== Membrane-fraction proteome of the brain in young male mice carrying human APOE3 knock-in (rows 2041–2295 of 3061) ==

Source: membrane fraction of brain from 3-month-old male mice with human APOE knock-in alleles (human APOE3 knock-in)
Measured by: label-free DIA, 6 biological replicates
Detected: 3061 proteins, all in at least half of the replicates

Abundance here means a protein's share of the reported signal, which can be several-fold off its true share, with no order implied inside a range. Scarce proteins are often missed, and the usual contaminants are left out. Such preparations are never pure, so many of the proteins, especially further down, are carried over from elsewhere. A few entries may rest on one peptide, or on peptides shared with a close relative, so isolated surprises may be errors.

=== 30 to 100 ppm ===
Gene,Description,Known location
Ablim3,Actin-binding LIM protein 3,cytoplasm
Acads,"Short-chain specific acyl-CoA dehydrogenase, mitochondrial",mitochondrion
Acin1,Apoptotic chromatin condensation inducer in the nucleus,nucleus and nucleoplasm
Acot2,"Acyl-coenzyme A thioesterase 2, mitochondrial",mitochondrion
Acsf3,"Malonate--CoA ligase ACSF3, mitochondrial",mitochondrion
Acss1,"Acetyl-coenzyme A synthetase 2-like, mitochondrial",mitochondrion
Actr10,Actin-related protein 10,cytoplasm and cytoskeleton
Adgrb1,Adhesion G protein-coupled receptor B1,cell membrane and cell projection
Adgrb3,Adhesion G protein-coupled receptor B3,cell membrane
Agpat5,1-acyl-sn-glycerol-3-phosphate acyltransferase epsilon,endoplasmic reticulum and nucleus
Aifm3,Apoptosis-inducing factor 3,mitochondrion
Aimp1,Aminoacyl tRNA synthase complex-interacting multifunctional protein 1,nucleus and cytoplasm
Akap12,A-kinase anchor protein 12,cytoplasm and cytoskeleton
Ankrd63,Ankyrin repeat domain-containing protein 63,
Anpep,Aminopeptidase N,cell membrane
Anxa8,Annexin A8,
Ap1g1,AP-1 complex subunit gamma-1,Golgi and cytoplasmic vesicle
Apex1,DNA repair nuclease/redox regulator APEX1,nucleus and nucleolus
Appl1,DCC-interacting protein 13-alpha,early endosome membrane and nucleus
Arhgap23,Rho GTPase-activating protein 23,
Arhgef4,Rho guanine nucleotide exchange factor 4,cytoplasm
Arl1,ADP-ribosylation factor-like protein 1,Golgi and membrane
Atcay,Caytaxin,cell projection and axon
Atp9a,Probable phospholipid-transporting ATPase IIA,early endosome membrane and recycling endosome membrane
Bag5,BAG family molecular chaperone regulator 5,
Bcam,Basal cell adhesion molecule,cell membrane
Bcap31,B-cell receptor-associated protein 31,endoplasmic reticulum
Bcl2l1,Bcl-2-like protein 1,mitochondrion and nucleus
Bpnt1,"3'(2'),5'-bisphosphate nucleotidase 1",
Btf3l4,Transcription factor BTF3 homolog 4,
C1qa,Complement C1q subcomponent subunit A,secreted and cell surface
C2cd4c,C2 calcium-dependent domain-containing protein 4C,
Cacna1b,Voltage-dependent N-type calcium channel subunit alpha-1B,membrane
Cacng3,Voltage-dependent calcium channel gamma-3 subunit,membrane
Calcoco1,Calcium-binding and coiled-coil domain-containing protein 1,cytoplasm and nucleus
Calu,Calumenin,endoplasmic reticulum and Golgi
Camk1d,Calcium/calmodulin-dependent protein kinase type 1D,cytoplasm and nucleus
Camlg,Guided entry of tail-anchored proteins factor CAMLG,endoplasmic reticulum
Camsap3,Calmodulin-regulated spectrin-associated protein 3,cytoplasm and cytoskeleton
Capn2,Calpain-2 catalytic subunit,cytoplasm and cell membrane
Cav1,Caveolin-1,Golgi and cell membrane
Ccdc177,Coiled-coil domain-containing protein 177,
Ccdc22,Coiled-coil domain-containing protein 22,endosome and cytoplasm
Cd38,ADP-ribosyl cyclase/cyclic ADP-ribose hydrolase 1,membrane
Chmp4c,Charged multivesicular body protein 4c,cytoplasm and cytosol
Chrm1,Muscarinic acetylcholine receptor M1,cell membrane and postsynaptic cell membrane
Chrm4,Muscarinic acetylcholine receptor M4,cell membrane and postsynaptic cell membrane
Clint1,Clathrin interactor 1,cytoplasm and perinuclear region
Clmn,Calmin,membrane and cytoplasm
Clybl,"Citramalyl-CoA lyase, mitochondrial",mitochondrion
Cmtm5,CKLF-like MARVEL transmembrane domain-containing protein 5,membrane
Cnpy2,Protein canopy homolog 2,endoplasmic reticulum
Col1a2,Collagen alpha-2(I) chain,secreted and extracellular space
Copb2,Coatomer subunit beta',cytoplasm and cytosol
Copg2,Coatomer subunit gamma-2,cytoplasm and cytosol
Cops4,COP9 signalosome complex subunit 4,cytoplasm and nucleus
Cops7a,COP9 signalosome complex subunit 7a,cytoplasm and nucleus
Coq6,"Ubiquinone biosynthesis monooxygenase COQ6, mitochondrial",mitochondrion and Golgi
Coq9,"Ubiquinone biosynthesis protein COQ9, mitochondrial",mitochondrion
Cpsf7,Cleavage and polyadenylation specificity factor subunit 7,nucleus and cytoplasm
Crat,Carnitine O-acetyltransferase,endoplasmic reticulum and peroxisome
Creb1,Cyclic AMP-responsive element-binding protein 1,nucleus
Crocc,Rootletin,cytoplasm and cytoskeleton
Cryzl2,Quinone oxidoreductase-like protein 2,
Csde1,Cold shock domain-containing protein E1,cytoplasm and stress granule
Cse1l,Exportin-2,cytoplasm and nucleus
Csnk1a1,Casein kinase I isoform alpha,cytoplasm and cytoskeleton
Csnk1e,Casein kinase I isoform epsilon,cytoplasm and nucleus
Cstb,Cystatin-B,cytoplasm
Cstf2,Cleavage stimulation factor subunit 2,nucleus
Cul3,Cullin-3,nucleus and Golgi
Dap3,Small ribosomal subunit protein mS29,mitochondrion
Dcakd,Dephospho-CoA kinase domain-containing protein,
Ddah2,Putative hydrolase DDAH2,cytoplasm and mitochondrion
Dip2a,Disco-interacting protein 2 homolog A,cell membrane and mitochondrion
Diras1,GTP-binding protein Di-Ras1,cell membrane
Dmwd,Dystrophia myotonica WD repeat-containing protein,cytoplasm and nucleus
Dpm1,Dolichol-phosphate mannosyltransferase subunit 1,endoplasmic reticulum
Dtd1,D-aminoacyl-tRNA deacylase 1,nucleus and cytoplasm
Eif1b,Eukaryotic translation initiation factor 1b,
Eif3d,Eukaryotic translation initiation factor 3 subunit D,cytoplasm
Eif4g3,Eukaryotic translation initiation factor 4 gamma 3,
Eif6,Eukaryotic translation initiation factor 6,cytoplasm and nucleus
Emc4,ER membrane protein complex subunit 4,endoplasmic reticulum
Enah,Protein enabled homolog,cytoplasm and cytoskeleton
Epb41,Protein 4.1,nucleus and cytoplasm
Eprs1,Bifunctional glutamate/proline--tRNA ligase,cytoplasm and cytosol
Eps8,Epidermal growth factor receptor kinase substrate 8,cytoplasm and cell cortex
Ergic1,Endoplasmic reticulum-Golgi intermediate compartment protein 1,endoplasmic reticulum and Golgi
Esyt2,Extended synaptotagmin-2,cell membrane and endoplasmic reticulum
Etnppl,Ethanolamine-phosphate phospho-lyase,mitochondrion
Exoc1,Exocyst complex component 1,midbody and midbody ring
Exoc8,Exocyst complex component 8,cytoplasm and perinuclear region
Faim2,Protein lifeguard 2,cell membrane and membrane raft
FAM120A,Constitutive coactivator of PPAR-gamma-like protein 1,cytoplasm and cell membrane
Fam171b,Protein FAM171B,cytoplasmic granule and membrane
Fgf14,Fibroblast growth factor 14,nucleus
Flii,Protein flightless-1 homolog,nucleus and cytoplasm
Fnbp1,Formin-binding protein 1,cytoplasm and cytoskeleton
Ftl1,Ferritin light chain 1,cytoplasm and cytoplasmic vesicle
Fxr1,RNA-binding protein FXR1,cytoplasm and cytoplasmic ribonucleoprotein granule
Fxr2,RNA-binding protein FXR2,cytoplasm and cytoplasmic ribonucleoprotein granule
Fyttd1,UAP56-interacting factor,nucleus and nucleoplasm
Gaa,Lysosomal alpha-glucosidase,lysosome
Gcdh,"Glutaryl-CoA dehydrogenase, mitochondrial",mitochondrion
Gjc3,Gap junction gamma-3 protein,cell membrane and cell junction
Gk2,Glycerol kinase 2,mitochondrion and cytoplasm
Glyr1,Cytokine-like nuclear factor N-PAC,nucleus and chromosome
Gpc6,Glypican-6,cell membrane and secreted
Grid1,"Glutamate receptor ionotropic, delta-1",postsynaptic cell membrane
Grin2a,"Glutamate receptor ionotropic, NMDA 2A",cell projection and dendritic spine
Gripap1,GRIP1-associated protein 1,early endosome membrane and recycling endosome membrane
Gstk1,Glutathione S-transferase kappa 1,mitochondrion
Gstz1,Maleylacetoacetate isomerase,cytoplasm
Hcfc1,Host cell factor 1,nucleus and cytoplasm
Hdgf,Hepatoma-derived growth factor,nucleus and cytoplasm
Hebp1,Heme-binding protein 1,cytoplasm
Homer2,Homer protein homolog 2,cytoplasm and cell membrane
Htt,Huntingtin,cytoplasm and nucleus
Il1rapl1,Interleukin-1 receptor accessory protein-like 1,cell membrane and cytoplasm
Iqsec3,IQ motif and SEC7 domain-containing protein 3,cytoplasm and postsynaptic density
Isca1,"Iron-sulfur cluster assembly 1 homolog, mitochondrial",mitochondrion
Isoc2a,Isochorismatase domain-containing protein 2A,cytoplasm and nucleus
Itm2c,Integral membrane protein 2C,lysosome and cell membrane
Jcad,Junctional cadherin 5-associated protein,cell junction and adherens junction
Kcna4,Potassium voltage-gated channel subfamily A member 4,cell membrane and cell projection
Kiaa0513,Uncharacterized protein KIAA0513,
Kif21a,Kinesin-like protein KIF21A,cytoplasm and cytoskeleton
Kif5b,Kinesin-1 heavy chain,cytoplasm and cytoskeleton
Ktn1,Kinectin,endoplasmic reticulum
Lama5,Laminin subunit alpha-5,secreted and extracellular space
Lamp2,Lysosome-associated membrane glycoprotein 2,lysosome and endosome membrane
Lamtor3,Ragulator complex protein LAMTOR3,late endosome membrane
Lemd3,Inner nuclear membrane protein Man1,nucleus
Lgi2,Leucine-rich repeat LGI family member 2,secreted
Limch1,LIM and calponin homology domains-containing protein 1,cytoplasm and cytoskeleton
Lnpep,Leucyl-cystinyl aminopeptidase,cell membrane and endomembrane system
Lrpap1,Alpha-2-macroglobulin receptor-associated protein,rough endoplasmic reticulum lumen and endoplasmic reticulum
Lsm7,U6 snRNA-associated Sm-like protein LSm7,nucleus
Lsm8,U6 snRNA-associated Sm-like protein LSm8,nucleus
Magi2,"Membrane-associated guanylate kinase, WW and PDZ domain-containing protein 2",cytoplasm and late endosome
Manf,Mesencephalic astrocyte-derived neurotrophic factor,secreted and endoplasmic reticulum
Mapk8ip3,C-Jun-amino-terminal kinase-interacting protein 3,cytoplasm and Golgi
Marchf5,E3 ubiquitin-protein ligase MARCHF5,mitochondrion and endoplasmic reticulum
Mark3,MAP/microtubule affinity-regulating kinase 3,cell membrane and cell projection
Mat2a,S-adenosylmethionine synthase isoform type-2,
Mboat7,Membrane-bound acylglycerophosphatidylinositol O-acyltransferase MBOAT7,endoplasmic reticulum
Mlycd,"Malonyl-CoA decarboxylase, mitochondrial",cytoplasm and mitochondrion
Mpp1,55 kDa erythrocyte membrane protein,cell membrane and cell projection
Mrpl49,Large ribosomal subunit protein mL49,mitochondrion
Mrps5,Small ribosomal subunit protein uS5m,mitochondrion
Msi2,RNA-binding protein Musashi homolog 2,cytoplasm
Naca,"Nascent polypeptide-associated complex subunit alpha, muscle-specific form",cytoplasm and nucleus
Nadk2,"NAD kinase 2, mitochondrial",mitochondrion
Naxd,ATP-dependent (S)-NAD(P)H-hydrate dehydratase,mitochondrion
Ndufaf4,NADH dehydrogenase [ubiquinone] 1 alpha subcomplex assembly factor 4,mitochondrion and membrane
Nherf2,Na(+)/H(+) exchange regulatory cofactor NHE-RF2,endomembrane system and nucleus
Nif3l1,NIF3-like protein 1,cytoplasm and nucleus
Nipsnap3b,Protein NipSnap homolog 3B,cytoplasm and cytosol
Nlgn1,Neuroligin-1,cell membrane and postsynaptic density
Nlgn4l,Neuroligin 4-like,cell membrane and postsynaptic cell membrane
Nmt1,Glycylpeptide N-tetradecanoyltransferase 1,cytoplasm and cytosol
Nol3,Nucleolar protein 3,cytoplasm and mitochondrion
Nucb1,Nucleobindin-1,Golgi and cytoplasm
Numa1,Nuclear mitotic apparatus protein 1,nucleus and nucleoplasm
Nup210,Nuclear pore membrane glycoprotein 210,nucleus and nuclear pore complex
Nup98,Nuclear pore complex protein Nup98-Nup96,nucleus and nuclear pore complex
Paics,Bifunctional phosphoribosylaminoimidazole carboxylase/phosphoribosylaminoimidazole succinocarboxamide synthetase,
Pde4d,"3',5'-cyclic-AMP phosphodiesterase 4D",cytoplasm and membrane
Pfdn2,Prefoldin subunit 2,nucleus and cytoplasm
Pgd,"6-phosphogluconate dehydrogenase, decarboxylating",cytoplasm
Pgls,6-phosphogluconolactonase,cytoplasm
Pigs,GPI-anchor transamidase component PIGS,endoplasmic reticulum
Plcl1,Inactive phospholipase C-like protein 1,cytoplasm
Plcl2,Inactive phospholipase C-like protein 2,cytoplasm
Plekha6,Pleckstrin homology domain-containing family A member 6,
Plgrkt,Plasminogen receptor (KT),cell membrane
Plpbp,Pyridoxal phosphate homeostasis protein,
Plxnb2,Plexin-B2,cell membrane
Ppp1r12c,Protein phosphatase 1 regulatory subunit 12C,cytoplasm and cytoskeleton
Ppp2r1b,Serine/threonine-protein phosphatase 2A 65 kDa regulatory subunit A beta isoform,
Ppp2r5b,Serine/threonine-protein phosphatase 2A 56 kDa regulatory subunit beta isoform,cytoplasm
Ppp5c,Serine/threonine-protein phosphatase 5,nucleus and cytoplasm
Pptc7,Protein phosphatase PTC7 homolog,mitochondrion
Preb,Guanine nucleotide-exchange factor SEC12,endoplasmic reticulum and nucleus
Prodh,"Proline dehydrogenase 1, mitochondrial",mitochondrion
Prxl2b,Prostamide/prostaglandin F synthase,cytoplasm and cytosol
Psma3,Proteasome subunit alpha type-3,cytoplasm and nucleus
Psmc1,26S proteasome regulatory subunit 4,cytoplasm and nucleus
Psmc4,26S proteasome regulatory subunit 6B,cytoplasm and nucleus
Psmc6,26S proteasome regulatory subunit 10B,cytoplasm and nucleus
Psmd11,26S proteasome non-ATPase regulatory subunit 11,
Psmd14,26S proteasome non-ATPase regulatory subunit 14,
Psmd2,26S proteasome non-ATPase regulatory subunit 2,
Psmd4,26S proteasome non-ATPase regulatory subunit 4,
Psmd5,26S proteasome non-ATPase regulatory subunit 5,
Psmd6,26S proteasome non-ATPase regulatory subunit 6,
Ptcd3,Small ribosomal subunit protein mS39,mitochondrion
Rab3gap2,Rab3 GTPase-activating protein non-catalytic subunit,cytoplasm and endoplasmic reticulum
Rap1gap,Rap1 GTPase-activating protein 1,Golgi
Rasgrf1,Ras-specific guanine nucleotide-releasing factor 1,
Rbm25,RNA-binding protein 25,nucleus and cytoplasm
Rcc1,Regulator of chromosome condensation,nucleus and chromosome
Rell2,RELT-like protein 2,cell membrane
Rnaseh2a,Ribonuclease H2 subunit A,nucleus
Rpl39,Large ribosomal subunit protein eL39,cytoplasm
Rtn4ip1,"NAD(P)H oxidoreductase RTN4IP1, mitochondrial",mitochondrion
Scn2b,Sodium channel regulatory subunit beta-2,cell membrane and cell projection
Scn4b,Sodium channel regulatory subunit beta-4,cell membrane
Sec23a,Protein transport protein Sec23A,cytoplasmic vesicle and copii-coated vesicle membrane
Sec61b,Protein transport protein Sec61 subunit beta,endoplasmic reticulum
Sema7a,Semaphorin-7A,cell membrane
Serpinh1,Serpin H1,endoplasmic reticulum
Sgpl1,Sphingosine-1-phosphate lyase 1,endoplasmic reticulum
Sgta,Small glutamine-rich tetratricopeptide repeat-containing protein alpha,cytoplasm and nucleus
Sh3kbp1,SH3 domain-containing kinase-binding protein 1,cytoplasm and cytoskeleton
Shisa6,Protein shisa-6,postsynaptic density membrane
Slc18a2,Synaptic vesicular amine transporter,cytoplasmic vesicle and secretory vesicle
Slc20a2,Sodium-dependent phosphate transporter 2,cell membrane and apical cell membrane
Slc2a13,Proton myo-inositol cotransporter,cell membrane
Slc7a10,Asc-type amino acid transporter 1,cell membrane
Smarcc2,SWI/SNF complex subunit SMARCC2,nucleus
Smc1a,Structural maintenance of chromosomes protein 1A,nucleus and chromosome
Snrnp40,U5 small nuclear ribonucleoprotein 40 kDa protein,nucleus
Spg7,Mitochondrial inner membrane m-AAA protease component paraplegin,mitochondrion
Sqor,"Sulfide:quinone oxidoreductase, mitochondrial",mitochondrion
Stub1,E3 ubiquitin-protein ligase CHIP,cytoplasm and nucleus
Stx16,Syntaxin-16,Golgi
Stx4,Syntaxin-4,cell membrane and cell projection
Surf4,Surfeit locus protein 4,endoplasmic reticulum and Golgi
Tbc1d24,TBC1 domain family member 24,cell membrane and cytoplasm
Tcp11l1,T-complex protein 11-like protein 1,
Tm9sf4,Transmembrane 9 superfamily member 4,membrane and Golgi
Tmco1,Calcium load-activated calcium channel,endoplasmic reticulum and Golgi
Tmed2,Transmembrane emp24 domain-containing protein 2,cytoplasmic vesicle membrane and cytoplasmic vesicle
Tmem43,Transmembrane protein 43,endoplasmic reticulum and nucleus
Tom1,Target of Myb1 membrane trafficking protein,cytoplasm and endosome membrane
Tomm40l,Mitochondrial import receptor subunit TOM40B,mitochondrion
Top1,DNA topoisomerase 1,nucleus and nucleolus
Top2b,DNA topoisomerase 2-beta,nucleus and nucleolus
Tppp3,Tubulin polymerization-promoting protein family member 3,cytoplasm and cytoskeleton
Trpv2,Transient receptor potential cation channel subfamily V member 2,cell membrane and cytoplasm
Tubg1,Tubulin gamma-1 chain,cytoplasm and cytoskeleton
Ube2m,NEDD8-conjugating enzyme Ubc12,
Ubxn6,UBX domain-containing protein 6,cytoplasm and cytosol
Uchl3,Ubiquitin carboxyl-terminal hydrolase isozyme L3,cytoplasm
Uqcc1,Ubiquinol-cytochrome c reductase complex assembly factor 1,mitochondrion and cytoplasmic vesicle
Uqcr11,Cytochrome b-c1 complex subunit 10,mitochondrion
Usp14,Ubiquitin carboxyl-terminal hydrolase 14,cytoplasm and cell membrane
Vps18,Vacuolar protein sorting-associated protein 18 homolog,late endosome membrane and lysosome
Vps53,Vacuolar protein sorting-associated protein 53 homolog,Golgi and endosome membrane
Wasl,Actin nucleation-promoting factor WASL,cytoplasm and cytoskeleton
Ybx1,Y-box-binding protein 1,cytoplasm and nucleus
Zc2hc1a,Zinc finger C2HC domain-containing protein 1A,
Znf207,BUB3-interacting and GLEBS motif-containing protein ZNF207,nucleus and chromosome